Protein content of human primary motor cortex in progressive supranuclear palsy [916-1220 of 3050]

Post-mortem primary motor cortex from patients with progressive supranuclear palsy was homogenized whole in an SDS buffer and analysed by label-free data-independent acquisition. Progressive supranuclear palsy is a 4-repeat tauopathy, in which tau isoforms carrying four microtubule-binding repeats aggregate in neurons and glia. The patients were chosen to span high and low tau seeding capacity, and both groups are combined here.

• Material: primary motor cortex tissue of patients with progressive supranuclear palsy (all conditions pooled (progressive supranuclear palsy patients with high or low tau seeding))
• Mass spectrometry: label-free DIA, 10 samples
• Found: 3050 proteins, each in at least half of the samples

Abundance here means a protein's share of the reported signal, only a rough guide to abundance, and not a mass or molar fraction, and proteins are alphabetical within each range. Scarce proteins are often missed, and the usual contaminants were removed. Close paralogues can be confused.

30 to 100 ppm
gene	accession	protein
A1BG	P04217	Alpha-1B-glycoprotein
AAMDC	Q9H7C9	Mth938 domain-containing protein
ABLIM1	O14639	Actin-binding LIM protein 1
ACACA	Q13085	Acetyl-CoA carboxylase 1
ACADVL	P49748	Very long-chain specific acyl-CoA dehydrogenase, mitochondrial
ACO1	P21399	Cytoplasmic aconitate hydratase
ACTR1A	P61163	Alpha-centractin
ADAM23	O75077	Disintegrin and metalloproteinase domain-containing protein 23
ADAR	P55265	Double-stranded RNA-specific adenosine deaminase
ADSS2	P30520	Adenylosuccinate synthetase isozyme 2
AFG3L2	Q9Y4W6	Mitochondrial inner membrane m-AAA protease component AFG3L2
AHCY	P23526	Adenosylhomocysteinase
AK4	P27144	Adenylate kinase 4, mitochondrial
AK5	Q9Y6K8	Adenylate kinase isoenzyme 5
AKT1S1	Q96B36	Proline-rich AKT1 substrate 1
ALAD	P13716	Delta-aminolevulinic acid dehydratase
ALYREF	Q86V81	THO complex subunit 4
AMER2	Q8N7J2	APC membrane recruitment protein 2
ANKFY1	Q9P2R3	Rabankyrin-5
ANXA7	P20073	Annexin A7
APEH	P13798	Acylamino-acid-releasing enzyme
APMAP	Q9HDC9	Adipocyte plasma membrane-associated protein
APOH	P02749	Beta-2-glycoprotein 1
APOO	Q9BUR5	MICOS complex subunit MIC26
ARFGAP1	Q8N6T3	ADP-ribosylation factor GTPase-activating protein 1
ARHGAP21	Q5T5U3	Rho GTPase-activating protein 21
ARPC2	O15144	Actin-related protein 2/3 complex subunit 2
ARPIN	Q7Z6K5	Arpin
ASAH1	Q13510	Acid ceramidase
ATP5MF	P56134	ATP synthase F(0) complex subunit f, mitochondrial
ATP5PB	P24539	ATP synthase peripheral stalk subunit b, mitochondrial
ATP6AP1	Q15904	V-type proton ATPase subunit S1
ATP6V1C1	P21283	V-type proton ATPase subunit C 1
ATP8A1	Q9Y2Q0	Phospholipid-transporting ATPase IA
ATPAF1	Q5TC12	ATP synthase mitochondrial F1 complex assembly factor 1
AUH	Q13825	Methylglutaconyl-CoA hydratase, mitochondrial
BAG6	P46379	Large proline-rich protein BAG6
BORCS7	Q96B45	BLOC-1-related complex subunit 7
C3	P01024	Complement C3
C4A	P0C0L4	Complement C4-A
CADPS	Q9ULU8	Calcium-dependent secretion activator 1
CAPN2	P17655	Calpain-2 catalytic subunit
CAPZA2	P47755	F-actin-capping protein subunit alpha-2
CAT	P04040	Catalase
CCAR2	Q8N163	Cell cycle and apoptosis regulator protein 2
CD99L2	Q8TCZ2	CD99 antigen-like protein 2
CDV3	Q9UKY7	Protein CDV3 homolog
CELF4	Q9BZC1	CUGBP Elav-like family member 4
CEP170	Q5SW79	Centrosomal protein of 170 kDa
CHGA	P10645	Chromogranin-A
CHMP5	Q9NZZ3	Charged multivesicular body protein 5
CIAPIN1	Q6FI81	Anamorsin
CIRBP	Q14011	Cold-inducible RNA-binding protein
CKAP5	Q14008	Cytoskeleton-associated protein 5
CLASP2	O75122	CLIP-associating protein 2
CLDN11	O75508	Claudin-11
CLIP1	P30622	CAP-Gly domain-containing linker protein 1
CMPK1	P30085	UMP-CMP kinase
CNTNAP2	Q9UHC6	Contactin-associated protein-like 2
COA6	Q5JTJ3	Cytochrome c oxidase assembly factor 6 homolog
COL6A1	P12109	Collagen alpha-1(VI) chain
COL6A2	P12110	Collagen alpha-2(VI) chain
COL6A3	P12111	Collagen alpha-3(VI) chain
CORO1C	Q9ULV4	Coronin-1C
CPNE6	O95741	Copine-6
CRACDL	Q6NV74	CRACD-like protein
CRAT	P43155	Carnitine O-acetyltransferase
CSDE1	O75534	Cold shock domain-containing protein E1
CSTF2	P33240	Cleavage stimulation factor subunit 2
CSTF2T	Q9H0L4	Cleavage stimulation factor subunit 2 tau variant
CTNNA2	P26232	Catenin alpha-2
CTSL	P07711	Procathepsin L
CTSZ	Q9UBR2	Cathepsin Z
CYC1	P08574	Cytochrome c1, heme protein, mitochondrial
CYRIB	Q9NUQ9	CYFIP-related Rac1 interactor B
DARS1	P14868	Aspartate--tRNA ligase, cytoplasmic
DAZAP1	Q96EP5	DAZ-associated protein 1
DDX17	Q92841	Probable ATP-dependent RNA helicase DDX17
DHX9	Q08211	ATP-dependent RNA helicase A
DIP2B	Q9P265	Disco-interacting protein 2 homolog B
DLG1	Q12959	Disks large homolog 1
DLGAP1	O14490	Disks large-associated protein 1
DNAJA3	Q96EY1	DnaJ homolog subfamily A member 3, mitochondrial
DNAJB2	P25686	DnaJ homolog subfamily B member 2
DNAJB4	Q9UDY4	DnaJ homolog subfamily B member 4
DNASE2	O00115	Deoxyribonuclease-2-alpha
DSTN	P60981	Destrin
ECH1	Q13011	Delta(3,5)-Delta(2,4)-dienoyl-CoA isomerase, mitochondrial
ECHDC1	Q9NTX5	Ethylmalonyl-CoA decarboxylase
EEF1A2	Q05639	Elongation factor 1-alpha 2
EEF1D	P29692	Elongation factor 1-delta
EEF1G	P26641	Elongation factor 1-gamma
EFHD2	Q96C19	EF-hand domain-containing protein D2
EHD1	Q9H4M9	EH domain-containing protein 1
EIF5	P55010	Eukaryotic translation initiation factor 5
EIPR1	Q53HC9	EARP and GARP complex-interacting protein 1
EPS15L1	Q9UBC2	Epidermal growth factor receptor substrate 15-like 1
EXOC3	O60645	Exocyst complex component 3
FAHD1	Q6P587	Oxaloacetate tautomerase FAHD1, mitochondrial
FAM136A	Q96C01	Protein FAM136A
FAM177A1	Q8N128	Protein FAM177A1
FDX2	Q6P4F2	Ferredoxin-2, mitochondrial
FDXR	P22570	NADPH:adrenodoxin oxidoreductase, mitochondrial
FHL1	Q13642	Four and a half LIM domains protein 1
FKBP3	Q00688	Peptidyl-prolyl cis-trans isomerase FKBP3
FKBP4	Q02790	Peptidyl-prolyl cis-trans isomerase FKBP4
FLOT2	Q14254	Flotillin-2
GAA	P10253	Lysosomal alpha-glucosidase
GARS1	P41250	Glycine--tRNA ligase
GATC	O43716	Glutamyl-tRNA(Gln) amidotransferase subunit C, mitochondrial
GDAP1	Q8TB36	Ganglioside-induced differentiation-associated protein 1
GET3	O43681	ATPase GET3
GGT5	P36269	Glutathione hydrolase 5 proenzyme
GM2A	P17900	Ganglioside GM2 activator
GPD1L	Q8N335	Glycerol-3-phosphate dehydrogenase 1-like protein
GPHN	Q9NQX3	Gephyrin
GRIA2	P42262	Glutamate receptor 2
GRIPAP1	Q4V328	GRIP1-associated protein 1
GSS	P48637	Glutathione synthetase
H1-0	P07305	Histone H1.0
HADH	Q16836	Hydroxyacyl-coenzyme A dehydrogenase, mitochondrial
HEBP2	Q9Y5Z4	Heme-binding protein 2
HGS	O14964	Hepatocyte growth factor-regulated tyrosine kinase substrate
HNRNPA1	P09651	Heterogeneous nuclear ribonucleoprotein A1
HPX	P02790	Hemopexin
HSDL2	Q6YN16	Hydroxysteroid dehydrogenase-like protein 2
HSP90AB4P	Q58FF6	Putative heat shock protein HSP 90-beta 4
HYCC2	Q8IXS8	Hyccin 2
IGKC	P01834	Immunoglobulin kappa constant
ILF3	Q12906	Interleukin enhancer-binding factor 3
IQSEC2	Q5JU85	IQ motif and SEC7 domain-containing protein 2
IRGQ	Q8WZA9	Immunity-related GTPase family Q protein
IRS2	Q9Y4H2	Insulin receptor substrate 2
ISCA2	Q86U28	Iron-sulfur cluster assembly 2 homolog, mitochondrial
ITSN1	Q15811	Intersectin-1
KHDRBS3	O75525	KH domain-containing, RNA-binding, signal transduction-associated protein 3
KIAA0513	O60268	Uncharacterized protein KIAA0513
KIAA1191	Q96A73	Putative monooxygenase p33MONOX
KIAA1217	Q5T5P2	Sickle tail protein homolog
KIF5C	O60282	Kinesin heavy chain isoform 5C
KLC1	Q07866	Kinesin light chain 1
LAMTOR1	Q6IAA8	Ragulator complex protein LAMTOR1
LAMTOR5	O43504	Ragulator complex protein LAMTOR5
LETM1	O95202	Mitochondrial proton/calcium exchanger protein
LGALSL	Q3ZCW2	Galectin-related protein
LGI1	O95970	Leucine-rich glioma-inactivated protein 1
LIMCH1	Q9UPQ0	LIM and calponin homology domains-containing protein 1
LMO7	Q8WWI1	LIM domain only protein 7
LONP1	P36776	Lon protease homolog, mitochondrial
LPP	Q93052	Lipoma-preferred partner
LRPPRC	P42704	Leucine-rich PPR motif-containing protein, mitochondrial
LSM4	Q9Y4Z0	U6 snRNA-associated Sm-like protein LSm4
MADD	Q8WXG6	MAP kinase-activating death domain protein
MAGI2	Q86UL8	Membrane-associated guanylate kinase, WW and PDZ domain-containing protein 2
MAP1S	Q66K74	Microtubule-associated protein 1S
MAPRE2	Q15555	Microtubule-associated protein RP/EB family member 2
MAT2A	P31153	S-adenosylmethionine synthase isoform type-2
MPST	P25325	3-mercaptopyruvate sulfurtransferase
MSN	P26038	Moesin
MYADM	Q96S97	Myeloid-associated differentiation marker
MYLK	Q15746	Myosin light chain kinase, smooth muscle
NACA	E9PAV3	Nascent polypeptide-associated complex subunit alpha, muscle-specific form
NCKAP1	Q9Y2A7	Nck-associated protein 1
NCOA7	Q8NI08	Nuclear receptor coactivator 7
NDRG3	Q9UGV2	Protein NDRG3
NDUFA11	Q86Y39	NADH dehydrogenase [ubiquinone] 1 alpha subcomplex subunit 11
NDUFB11	Q9NX14	NADH dehydrogenase [ubiquinone] 1 beta subcomplex subunit 11, mitochondrial
NDUFB4	O95168	NADH dehydrogenase [ubiquinone] 1 beta subcomplex subunit 4
NDUFB9	Q9Y6M9	NADH dehydrogenase [ubiquinone] 1 beta subcomplex subunit 9
NDUFS5	O43920	NADH dehydrogenase [ubiquinone] iron-sulfur protein 5
NEDD8	Q15843	Ubiquitin-like protein NEDD8
NENF	Q9UMX5	Neudesin
NFS1	Q9Y697	Cysteine desulfurase
NHERF2	Q15599	Na(+)/H(+) exchange regulatory cofactor NHE-RF2
NID1	P14543	Nidogen-1
NID2	Q14112	Nidogen-2
NIPSNAP1	Q9BPW8	Protein NipSnap homolog 1
NIT1	Q86X76	Deaminated glutathione amidase
NIT2	Q9NQR4	Omega-amidase NIT2
NTRK2	Q16620	BDNF/NT-3 growth factors receptor
NUDT5	Q9UKK9	ADP-sugar pyrophosphatase
NUP98	P52948	Nuclear pore complex protein Nup98-Nup96
OGDHL	Q9ULD0	2-oxoglutarate dehydrogenase-like, mitochondrial
OLFM1	Q99784	Noelin
OPTN	Q96CV9	Optineurin
OTUB1	Q96FW1	Ubiquitin thioesterase OTUB1
PAFAH1B1	P43034	Platelet-activating factor acetylhydrolase IB subunit beta
PAFAH1B2	P68402	Platelet-activating factor acetylhydrolase IB subunit alpha2
PAFAH1B3	Q15102	Platelet-activating factor acetylhydrolase IB subunit alpha1
PAICS	P22234	Bifunctional phosphoribosylaminoimidazole carboxylase/phosphoribosylaminoimidazole succinocarboxamide synthetase
PALM2AKAP2	Q9Y2D5	PALM2-AKAP2 fusion protein
PBXIP1	Q96AQ6	Pre-B-cell leukemia transcription factor-interacting protein 1
PCSK1	P29120	Neuroendocrine convertase 1
PDLIM1	O00151	PDZ and LIM domain protein 1
PFDN6	O15212	Prefoldin subunit 6
PGK2	P07205	Phosphoglycerate kinase 2
PHF24	Q9UPV7	PHD finger protein 24
PKIA	P61925	cAMP-dependent protein kinase inhibitor alpha
PKIG	Q9Y2B9	cAMP-dependent protein kinase inhibitor gamma
PKP4	Q99569	Plakophilin-4
PLXNB1	O43157	Plexin-B1
POTEJ	P0CG39	POTE ankyrin domain family member J
PPL	O60437	Periplakin
PPM1A	P35813	Protein phosphatase 1A
PPP1CB	P62140	Serine/threonine-protein phosphatase PP1-beta catalytic subunit
PPP1R11	O60927	E3 ubiquitin-protein ligase PPP1R11
PPP1R12A	O14974	Protein phosphatase 1 regulatory subunit 12A
PPP1R3F	Q6ZSY5	Protein phosphatase 1 regulatory subunit 3F
PPP1R7	Q15435	Protein phosphatase 1 regulatory subunit 7
PPP1R9B	Q96SB3	Neurabin-2
PPP3CB	P16298	Serine/threonine-protein phosphatase 2B catalytic subunit beta isoform
PPP3R1	P63098	Calcineurin subunit B type 1
PREP	P48147	Prolyl endopeptidase
PRKAR2A	P13861	cAMP-dependent protein kinase type II-alpha regulatory subunit
PRKCA	P17252	Protein kinase C alpha type
PRKCB	P05771	Protein kinase C beta type
PRKCG	P05129	Protein kinase C gamma type
PRKRA	O75569	Interferon-inducible double-stranded RNA-dependent protein kinase activator A
PRPS1	P60891	Ribose-phosphate pyrophosphokinase 1
PSIP1	O75475	PC4 and SFRS1-interacting protein
PSMA6	P60900	Proteasome subunit alpha type-6
PSMC6	P62333	26S proteasome regulatory subunit 10B
PTK2	Q05397	Focal adhesion kinase 1
PTPRK	Q15262	Receptor-type tyrosine-protein phosphatase kappa
PTPRN2	Q92932	Receptor-type tyrosine-protein phosphatase N2
PYGM	P11217	Glycogen phosphorylase, muscle form
RAB11FIP5	Q9BXF6	Rab11 family-interacting protein 5
RAB2A	P61019	Ras-related protein Rab-2A
RAB3C	Q96E17	Ras-related protein Rab-3C
RAB5C	P51148	Ras-related protein Rab-5C
RAB6A	P20340	Ras-related protein Rab-6A
RAB6B	Q9NRW1	Ras-related protein Rab-6B
RABL6	Q3YEC7	Rab-like protein 6
RACK1	P63244	Small ribosomal subunit protein RACK1
RAD23A	P54725	UV excision repair protein RAD23 homolog A
RALA	P11233	Ras-related protein Ral-A
RAP1GAP	P47736	Rap1 GTPase-activating protein 1
RAP1GDS1	P52306	Rap1 GTPase-GDP dissociation stimulator 1
RAPGEF2	Q9Y4G8	Rap guanine nucleotide exchange factor 2
RBM14	Q96PK6	RNA-binding protein 14
RBMX	P38159	RNA-binding motif protein, X chromosome
REEP5	Q00765	Receptor expression-enhancing protein 5
REPS1	Q96D71	RalBP1-associated Eps domain-containing protein 1
RHOT1	Q8IXI2	Mitochondrial Rho GTPase 1
RNASE1	P07998	Ribonuclease pancreatic
RNF126	Q9BV68	E3 ubiquitin-protein ligase RNF126
RPE	Q96AT9	Ribulose-phosphate 3-epimerase
RPL14	P50914	Large ribosomal subunit protein eL14
RPL4	P36578	Large ribosomal subunit protein uL4
RPLP0	P05388	Large ribosomal subunit protein uL10
RPS16	P62249	Small ribosomal subunit protein uS9
RPS4X	P62701	Small ribosomal subunit protein eS4, X isoform
RTCB	Q9Y3I0	RNA-splicing ligase RtcB homolog
SAFB	Q15424	Scaffold attachment factor B1
SARNP	P82979	SAP domain-containing ribonucleoprotein
SEC16A	O15027	Protein transport protein Sec16A
SF1	Q15637	Splicing factor 1
SF3B2	Q13435	Splicing factor 3B subunit 2
SLC6A1	P30531	Sodium- and chloride-dependent GABA transporter 1
SNAP29	O95721	Synaptosomal-associated protein 29
SNX27	Q96L92	Sorting nexin-27
SORBS2	O94875	Sorbin and SH3 domain-containing protein 2
SPP1	P10451	Osteopontin
SRP9	P49458	Signal recognition particle 9 kDa protein
SRSF7	Q16629	Serine/arginine-rich splicing factor 7
STUB1	Q9UNE7	E3 ubiquitin-protein ligase CHIP
STX12	Q86Y82	Syntaxin-12
STXBP6	Q8NFX7	Syntaxin-binding protein 6
SUGT1	Q9Y2Z0	Protein SGT1 homolog
SUMF2	Q8NBJ7	Inactive C-alpha-formylglycine-generating enzyme 2
SYNM	O15061	Synemin
SYNRG	Q9UMZ2	Synergin gamma
TACC1	O75410	Transforming acidic coiled-coil-containing protein 1
TAX1BP3	O14907	Tax1-binding protein 3
TCOF1	Q13428	Treacle protein
TJP1	Q07157	Tight junction protein 1
TKFC	Q3LXA3	Triokinase/FMN cyclase
TMEM65	Q6PI78	Transmembrane protein 65
TMOD1	P28289	Tropomodulin-1
TMPO	P42167	Lamina-associated polypeptide 2, isoforms beta/gamma
TNC	P24821	Tenascin
TNS1	Q9HBL0	Tensin-1
TOMM70	O94826	Mitochondrial import receptor subunit TOM70
TPD52L1	Q16890	Tumor protein D53
TPP2	P29144	Tripeptidyl-peptidase 2
TXNDC5	Q8NBS9	Thioredoxin domain-containing protein 5
UBE2D2	P62837	Ubiquitin-conjugating enzyme E2 D2
UBFD1	O14562	Ubiquitin domain-containing protein UBFD1
UBQLN1	Q9UMX0	Ubiquilin-1
UQCRQ	O14949	Cytochrome b-c1 complex subunit 8
USP14	P54578	Ubiquitin carboxyl-terminal hydrolase 14
VASP	P50552	Vasodilator-stimulated phosphoprotein
VAT1L	Q9HCJ6	Synaptic vesicle membrane protein VAT-1 homolog-like
VBP1	P61758	Prefoldin subunit 3
VPS35	Q96QK1	Vacuolar protein sorting-associated protein 35
VPS4A	Q9UN37	Vacuolar protein sorting-associated protein 4A
WARS1	P23381	Tryptophan--tRNA ligase, cytoplasmic
WASHC2A	Q641Q2	WASH complex subunit 2A
WASL	O00401	Actin nucleation-promoting factor WASL
WBP2	Q969T9	WW domain-binding protein 2
WDR44	Q5JSH3	WD repeat-containing protein 44
WDR7	Q9Y4E6	WD repeat-containing protein 7
WNK1	Q9H4A3	Serine/threonine-protein kinase WNK1
WNK2	Q9Y3S1	Serine/threonine-protein kinase WNK2
ZRANB2	O95218	Zinc finger Ran-binding domain-containing protein 2